## Cortactin (cttn) in Danio rerio [F1Q932]

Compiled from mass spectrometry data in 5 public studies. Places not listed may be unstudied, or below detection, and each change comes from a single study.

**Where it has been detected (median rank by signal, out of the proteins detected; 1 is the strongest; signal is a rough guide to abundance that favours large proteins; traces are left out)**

larval trunk  no. 800 of 5700 (1 study)
atrium  no. 950 of 5300 (1 study)
ventricle  no. 990 of 5000 (1 study)
larva  no. 1400 of 6000 (1 study)
endothelial cells  no. 1100 of 2000 (1 study)
eye  no. 1700 of 2700 (1 study)